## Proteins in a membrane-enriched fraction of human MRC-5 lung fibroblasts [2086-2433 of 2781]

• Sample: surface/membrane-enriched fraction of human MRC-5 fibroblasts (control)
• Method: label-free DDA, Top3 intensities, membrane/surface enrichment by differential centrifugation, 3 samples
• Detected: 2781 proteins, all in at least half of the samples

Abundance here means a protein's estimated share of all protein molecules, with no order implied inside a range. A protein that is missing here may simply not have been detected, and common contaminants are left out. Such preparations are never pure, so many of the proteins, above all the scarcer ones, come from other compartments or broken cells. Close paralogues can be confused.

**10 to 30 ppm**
Abl interactor 2 (ABI2); 3-ketoacyl-CoA thiolase, peroxisomal (ACAA1); Acyl-CoA synthetase short-chain family member 3, mitochondrial (ACSS3); Adenylate cyclase type 6 (ADCY6); Ankyrin repeat domain-containing protein 46 (ANKRD46); MICOS complex subunit MIC27 (APOOL); DCC-interacting protein 13-alpha (APPL1); ADP-ribosylation factor GTPase-activating protein 1 (ARFGAP1); Brefeldin A-inhibited guanine nucleotide-exchange protein 2 (ARFGEF2); ADP-ribosylation factor-related protein 1 (ARFRP1); Actin-related protein 2/3 complex subunit 1B (ARPC1B); Polyamine-transporting ATPase 13A2 (ATP13A2); eIF5-mimic protein 1 (BZW2); Uncharacterized protein C1orf198 (C1orf198); Adenylyl cyclase-associated protein 2 (CAP2); Voltage-dependent calcium channel beta subunit-associated regulatory protein (CBARP); Coiled-coil and C2 domain-containing protein 1A (CC2D1A); Cell division cycle and apoptosis regulator protein 1 (CCAR1); Cadherin-11 (CDH11).
Cytosolic iron-sulfur assembly component 2B (CIAO2B); Protein CLN8 (CLN8); Collagen alpha-1(XII) chain (COL12A1); COMM domain-containing protein 3 (COMMD3); COMM domain-containing protein 5 (COMMD5); Cytochrome c oxidase subunit 7C, mitochondrial (COX7C); Catenin alpha-2 (CTNNA2); Src substrate cortactin (CTTN); ATP-dependent RNA helicase DHX30 (DHX30); Protein diaphanous homolog 1 (DIAPH1); Delta-like protein 1 (DLL1); DnaJ homolog subfamily B member 11 (DNAJB11); DnaJ homolog subfamily C member 1 (DNAJC1); Dedicator of cytokinesis protein 7 (DOCK7); Eukaryotic translation elongation factor 1 epsilon-1 (EEF1E1); Elongin-B (ELOB); Elongin-C (ELOC); ER membrane protein complex subunit 2 (EMC2); Tumor necrosis factor receptor superfamily member 6 (FAS).
Ubiquitin-like FUBI-ribosomal protein eS30 fusion protein (FAU); Frizzled-1 (FZD1); Polypeptide N-acetylgalactosaminyltransferase 4 (GALNT4); Glycine--tRNA ligase (GARS1); Golgi-associated kinase 1B (GASK1B); Guided entry of tail-anchored proteins factor 1 (GET1); HBS1-like protein (HBS1L); HLA class I histocompatibility antigen, alpha chain E (HLA-E); Heterogeneous nuclear ribonucleoprotein F (HNRNPF); Stress-70 protein, mitochondrial (HSPA9); U3 small nucleolar ribonucleoprotein protein IMP3 (IMP3); Junctional adhesion molecule B (JAM2); KH domain-containing, RNA-binding, signal transduction-associated protein 1 (KHDRBS1); Lipid droplet assembly factor 1 (LDAF1); Inner nuclear membrane protein Man1 (LEMD3); Lysophosphatidylcholine acyltransferase 2 (LPCAT2); Low-density lipoprotein receptor-related protein 11 (LRP11); Mitochondrial fission factor (MFF); Mitofusin-2 (MFN2).
Myeloid leukemia factor 2 (MLF2); DNA mismatch repair protein Msh2 (MSH2); Methylsterol monooxygenase 1 (MSMO1); Unconventional myosin-XVIIIb (MYO18B); NADH dehydrogenase [ubiquinone] 1 beta subcomplex subunit 3 (NDUFB3); NADH dehydrogenase [ubiquinone] iron-sulfur protein 7, mitochondrial (NDUFS7); Adaptin ear-binding coat-associated protein 2 (NECAP2); Neogenin (NEO1); Na(+)/H(+) exchange regulatory cofactor NHE-RF1 (NHERF1); Magnesium transporter NIPA1 (NIPA1); Neurogenic locus notch homolog protein 1 (NOTCH1); Cytosolic Fe-S cluster assembly factor NUBP2 (NUBP2); Osteoclast-stimulating factor 1 (OSTF1); Proliferation-associated protein 2G4 (PA2G4); Programmed cell death protein 5 (PDCD5); 1-phosphatidylinositol 4,5-bisphosphate phosphodiesterase beta-3 (PLCB3); Serine/threonine-protein phosphatase 2A 56 kDa regulatory subunit delta isoform (PPP2R5D); Proteasome subunit alpha type-1 (PSMA1); Proteasome subunit alpha type-2 (PSMA2).
Proteasome subunit beta type-5 (PSMB5); 26S proteasome regulatory subunit 6B (PSMC4); Proteasome activator complex subunit 3 (PSME3); Ras-related protein Rab-15 (RAB15); Ras-related protein Rap-2a (RAP2A); 43 kDa receptor-associated protein of the synapse (RAPSN); RNA-binding protein 39 (RBM39); RNA-binding protein 4 (RBM4); Roundabout homolog 1 (ROBO1); Reactive oxygen species modulator 1 (ROMO1); Tyrosine-protein kinase transmembrane receptor ROR2 (ROR2); RING finger and SPRY domain-containing protein 1 (RSPRY1); RNA transcription, translation and transport factor protein (RTRAF); Protein S100-A16 (S100A16); Protein transport protein Sec23B (SEC23B); Proton-coupled amino acid transporter 1 (SLC36A1); Sodium-dependent multivitamin transporter (SLC5A6); Sodium/hydrogen exchanger 6 (SLC9A6); SWI/SNF-related matrix-associated actin-dependent regulator of chromatin subfamily D member 3 (SMARCD3).
FACT complex subunit SSRP1 (SSRP1); Signal transducing adapter molecule 2 (STAM2); Signal transducer and activator of transcription 3 (STAT3); Syntaxin-1B (STX1B); Symplekin (SYMPK); Synaptogyrin-1 (SYNGR1); Synaptogyrin-2 (SYNGR2); Serine/threonine-protein kinase TAO1 (TAOK1); Threonine--tRNA ligase 1, cytoplasmic (TARS1); Teneurin-3 (TENM3); Transforming growth factor beta-1-induced transcript 1 protein (TGFB1I1); Protein-glutamine gamma-glutamyltransferase 2 (TGM2); Heat shock protein 75 kDa, mitochondrial (TRAP1); Three-prime repair exonuclease 1 (TREX1); E3 ubiquitin/ISG15 ligase TRIM25 (TRIM25); Tuberin (TSC2); Ubiquitin-conjugating enzyme E2 G2 (UBE2G2); Ubiquitin-conjugating enzyme E2 variant 1 (UBE2V1); Ubiquitin-protein ligase E3C (UBE3C).
Ubiquitin conjugation factor E4 A (UBE4A); Ubiquitin domain-containing protein 2 (UBTD2); Ubiquitin-fold modifier 1 (UFM1); Ubiquitin carboxyl-terminal hydrolase 5 (USP5); Intermembrane lipid transfer protein VPS13C (VPS13C); Vacuolar protein sorting-associated protein 37A (VPS37A); Vacuolar protein sorting-associated protein 41 homolog (VPS41); 5'-3' exoribonuclease 2 (XRN2); Xyloside xylosyltransferase 1 (XXYLT1); Palmitoyltransferase ZDHHC13 (ZDHHC13).

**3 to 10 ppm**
Aladin (AAAS); Acyl-CoA-binding domain-containing protein 5 (ACBD5); Low molecular weight phosphotyrosine protein phosphatase (ACP1); Beta-centractin (ACTR1B); Activin receptor type-1B (ACVR1B); Double-stranded RNA-specific editase 1 (ADARB1); Alpha-adducin (ADD1); ADP-dependent glucokinase (ADPGK); 1-acyl-sn-glycerol-3-phosphate acyltransferase beta (AGPAT2); Ankyrin-3 (ANK3); DNA dC->dU-editing enzyme APOBEC-3C (APOBEC3C); RNA helicase aquarius (AQR); Brefeldin A-inhibited guanine nucleotide-exchange protein 1 (ARFGEF1); Rho guanine nucleotide exchange factor 12 (ARHGEF12); Rho guanine nucleotide exchange factor 40 (ARHGEF40); ADP-ribosylation factor-like protein 4C (ARL4C); Outer mitochondrial transmembrane helix translocase (ATAD1); ATP synthase F(0) complex subunit j, mitochondrial (ATP5MJ); V-type proton ATPase subunit F (ATP6V1F); BAR/IMD domain-containing adapter protein 2 (BAIAP2); Bcl-2 homologous antagonist/killer (BAK1); BCL2/adenovirus E1B 19 kDa protein-interacting protein 3 (BNIP3); Protein BRICK1 (BRK1); Uncharacterized protein C11orf24 (C11orf24); Calcium channel flower homolog (CACFD1); Caspase recruitment domain-containing protein 19 (CARD19); Peripheral plasma membrane protein CASK (CASK); Chromodomain-helicase-DNA-binding protein 4 (CHD4); Chondroitin sulfate synthase 2 (CHPF).
Creatine kinase B-type (CKB); Claudin-1 (CLDN1); Claudin-12 (CLDN12); Methylosome subunit pICln (CLNS1A); Metal transporter CNNM3 (CNNM3); Conserved oligomeric Golgi complex subunit 5 (COG5); COMM domain-containing protein 4 (COMMD4); Cullin-5 (CUL5); CYFIP-related Rac1 interactor A (CYRIA); Aspartate--tRNA ligase, cytoplasmic (DARS1); Acyl-CoA-binding protein (DBI); Decorin (DCN); Dynactin subunit 5 (DCTN5); ATP-dependent RNA helicase DDX18 (DDX18); ATP-dependent RNA helicase DDX24 (DDX24); ATP-dependent RNA helicase DDX39A (DDX39A); ATP-dependent RNA helicase DDX3Y (DDX3Y); ATP-dependent RNA helicase DDX55 (DDX55); DENN domain-containing protein 4C (DENND4C); Diacylglycerol O-acyltransferase 1 (DGAT1); Dynein axonemal assembly factor 5 (DNAAF5); DnaJ homolog subfamily B member 2 (DNAJB2); DnaJ homolog subfamily C member 16 (DNAJC16); Mitochondrial import inner membrane translocase subunit TIM14 (DNAJC19); Dolichyldiphosphatase 1 (DOLPP1); Cytoplasmic dynein 1 light intermediate chain 2 (DYNC1LI2); EF-hand domain-containing protein D2 (EFHD2); ELMO domain-containing protein 1 (ELMOD1); Protein FAM210A (FAM210A).
Protein FAM234B (FAM234B); Flap endonuclease 1 (FEN1); Peptidyl-prolyl cis-trans isomerase FKBP2 (FKBP2); Formin-like protein 1 (FMNL1); FUN14 domain-containing protein 2 (FUNDC2); Glutamine amidotransferase-like class 1 domain-containing protein 1 (GATD1); Ganglioside-induced differentiation-associated protein 2 (GDAP2); Guanine nucleotide-binding protein G(I)/G(S)/G(O) subunit gamma-10 (GNG10); Guanine nucleotide-binding protein G(I)/G(S)/G(O) subunit gamma-5 (GNG5); Glycerol-3-phosphate acyltransferase 4 (GPAT4); Growth factor receptor-bound protein 2 (GRB2); General transcription factor 3C polypeptide 5 (GTF3C5); GTP-binding protein 1 (GTPBP1); Very-long-chain (3R)-3-hydroxyacyl-CoA dehydratase 2 (HACD2); Host cell factor 1 (HCFC1); Probable E3 ubiquitin-protein ligase HECTD4 (HECTD4); E3 ubiquitin-protein ligase HERC2 (HERC2); Hedgehog-interacting protein (HHIP); Putative HLA class I histocompatibility antigen, alpha chain H (HLA-H); BLOC-2 complex member HPS6 (HPS6); Heat shock 70 kDa protein 12A (HSPA12A); 10 kDa heat shock protein, mitochondrial (HSPE1); Voltage-gated hydrogen channel 1 (HVCN1); Isocitrate dehydrogenase [NADP], mitochondrial (IDH2); Gamma-interferon-inducible protein 16 (IFI16); Insulin-like growth factor 2 (IGF2); Interleukin-4 receptor subunit alpha (IL4R); Inositol 1,4,5-trisphosphate-gated calcium channel ITPR3 (ITPR3); KN motif and ankyrin repeat domain-containing protein 1 (KANK1).
Mast/stem cell growth factor receptor Kit (KIT); Kinesin light chain 1 (KLC1); Histone-lysine N-methyltransferase 2A (KMT2A); Importin subunit alpha-5 (KPNA1); Importin subunit alpha-4 (KPNA3); Protein KTI12 homolog (KTI12); Laminin subunit beta-2 (LAMB2); Protein mago nashi homolog 2 (MAGOHB); Mitogen-activated protein kinase kinase kinase kinase 5 (MAP4K5); Target of rapamycin complex 2 subunit MAPKAP1 (MAPKAP1); Alpha-1,3-mannosyl-glycoprotein 4-beta-N-acetylglucosaminyltransferase B (MGAT4B); Protein MON2 homolog (MON2); Mitochondrial pyruvate carrier 2 (MPC2); Large ribosomal subunit protein uL18m (MRPL18); Large ribosomal subunit protein uL4m (MRPL4); Small ribosomal subunit protein bS16m (MRPS16); Myotrophin (MTPN); Myeloid-derived growth factor (MYDGF); Unconventional myosin-Ie (MYO1E); NADH dehydrogenase [ubiquinone] iron-sulfur protein 8, mitochondrial (NDUFS8); Nucleoside diphosphate kinase 3 (NME3); Nicotinamide N-methyltransferase (NNMT); Nucleolar complex protein 3 homolog (NOC3L); Nardilysin (NRDC); Nucleobindin-2 (NUCB2); Nuclear pore complex protein Nup160 (NUP160); OCIA domain-containing protein 2 (OCIAD2); Olfactomedin-like protein 3 (OLFML3); Serine/threonine-protein kinase OSR1 (OXSR1).
P2X purinoceptor 4 (P2RX4); Proton-activated chloride channel (PACC1); Paralemmin-1 (PALM); Protocadherin beta-2 (PCDHB2); Protocadherin gamma-B5 (PCDHGB5); Choline-phosphate cytidylyltransferase A (PCYT1A); Sister chromatid cohesion protein PDS5 homolog B (PDS5B); Phosphatidylethanolamine-binding protein 1 (PEBP1); Prefoldin subunit 6 (PFDN6); Profilin-2 (PFN2); Pleckstrin homology-like domain family A member 2 (PHLDA2); Phosphoinositide-3-kinase-interacting protein 1 (PIK3IP1); Phosphoinositide 3-kinase regulatory subunit 4 (PIK3R4); Peptidyl-prolyl cis-trans isomerase NIMA-interacting 1 (PIN1); Phosphatidylinositol 5-phosphate 4-kinase type-2 alpha (PIP4K2A); 1-phosphatidylinositol 4,5-bisphosphate phosphodiesterase delta-1 (PLCD1); Pleckstrin homology domain-containing family B member 2 (PLEKHB2); Perilipin-2 (PLIN2); Phospholipid scramblase 4 (PLSCR4); Plexin-A2 (PLXNA2); DNA-directed RNA polymerase II subunit RPB2 (POLR2B); DNA-directed RNA polymerase II subunit RPB3 (POLR2C); Liprin-alpha-1 (PPFIA1); Serine/threonine-protein phosphatase 2A catalytic subunit alpha isoform (PPP2CA); Peroxiredoxin-5, mitochondrial (PRDX5); 5'-AMP-activated protein kinase catalytic subunit alpha-1 (PRKAA1); Protein kinase C iota type (PRKCI); Proteasome subunit alpha type-4 (PSMA4); Proteasome subunit alpha type-6 (PSMA6).
Proteasome subunit alpha type-7 (PSMA7); 26S proteasome non-ATPase regulatory subunit 12 (PSMD12); 26S proteasome non-ATPase regulatory subunit 7 (PSMD7); Parathymosin (PTMS); Tyrosine-protein phosphatase non-receptor type 2 (PTPN2); Pyrroline-5-carboxylate reductase 2 (PYCR2); Ras-related protein Rab-24 (RAB24); Ras-related protein Rab-7L1 (RAB29); Ras-related protein Rab-33B (RAB33B); Ankycorbin (RAI14); Ran-specific GTPase-activating protein (RANBP1); Ran-binding protein 6 (RANBP6); Histone-binding protein RBBP4 (RBBP4); RNA-binding protein 3 (RBM3); E3 ubiquitin-protein ligase RBX1 (RBX1); Reticulocalbin-3 (RCN3); ATP-dependent DNA helicase Q1 (RECQL); Replication factor C subunit 5 (RFC5); Ribonuclease H2 subunit A (RNASEH2A); E3 ubiquitin-protein ligase RNF185 (RNF185); RNA-binding protein with serine-rich domain 1 (RNPS1); Inactive tyrosine-protein kinase transmembrane receptor ROR1 (ROR1); Ras-related GTP-binding protein C (RRAGC); Deoxynucleoside triphosphate triphosphohydrolase SAMHD1 (SAMHD1); Sorting and assembly machinery component 50 homolog (SAMM50); Sec1 family domain-containing protein 2 (SCFD2); Retinoid-inducible serine carboxypeptidase (SCPEP1); SEC14-like protein 1 (SEC14L1); Glia-derived nexin (SERPINE2).
Splicing factor 3B subunit 3 (SF3B3); Sphingosine-1-phosphate phosphatase 1 (SGPP1); SID1 transmembrane family member 2 (SIDT2); Superkiller complex protein 3 (SKIC3); Solute carrier family 23 member 2 (SLC23A2); Electrogenic aspartate/glutamate antiporter SLC25A12, mitochondrial (SLC25A12); Proton-coupled zinc antiporter SLC30A9, mitochondrial (SLC30A9); Acetyl-coenzyme A transporter 1 (SLC33A1); Zinc transporter ZIP11 (SLC39A11); Lysosomal amino acid transporter 1 homolog (SLC66A1); SRA stem-loop-interacting RNA-binding protein, mitochondrial (SLIRP); Mothers against decapentaplegic homolog 3 (SMAD3/SMAD9); Survival motor neuron protein (SMN1); Sorting nexin-18 (SNX18); Protein SON (SON); Protein sprouty homolog 2 (SPRY2); Signal recognition particle 19 kDa protein (SRP19); Signal recognition particle 9 kDa protein (SRP9); Suppressor of tumorigenicity 7 protein (ST7); Serine/threonine-protein kinase 10 (STK10); Serine/threonine-protein kinase 11-interacting protein (STK11IP); Serine/threonine-protein kinase 24 (STK24); Stathmin (STMN1); Serine-threonine kinase receptor-associated protein (STRAP); Telomere length regulation protein TEL2 homolog (TELO2); Nucleolysin TIAR (TIAL1); Mitochondrial import inner membrane translocase subunit Tim17-A (TIMM17A); Mitochondrial import inner membrane translocase subunit Tim22 (TIMM22); Mitochondrial import inner membrane translocase subunit TIM50 (TIMM50).
Transmembrane protein 128 (TMEM128); Transmembrane protein 230 (TMEM230); Transmembrane protein 233 (TMEM233); Thymosin beta-10 (TMSB10); Thymosin beta-4 (TMSB4X); Tumor necrosis factor alpha-induced protein 2 (TNFAIP2); Tumor protein p53-inducible protein 11 (TP53I11); E3 ubiquitin-protein ligase TRIM56 (TRIM56); Tubulin gamma-1 chain (TUBG1/TUBG2); Ubiquitin-conjugating enzyme E2 variant 2 (UBE2V2); E3 ubiquitin-protein ligase UBR5 (UBR5); UTP--glucose-1-phosphate uridylyltransferase (UGP2); UBAP1-MVB12-associated (UMA)-domain containing protein 1 (UMAD1); Cytochrome b-c1 complex subunit Rieske, mitochondrial (UQCRFS1/UQCRFS1P1); Uronyl 2-sulfotransferase (UST); Vasodilator-stimulated phosphoprotein (VASP); Protein virilizer homolog (VIRMA); ATP-dependent zinc metalloprotease YME1L1 (YME1L1); Zinc finger CCCH domain-containing protein 7B (ZC3H7B); Palmitoyltransferase ZDHHC18 (ZDHHC18); Palmitoyltransferase ZDHHC7 (ZDHHC7).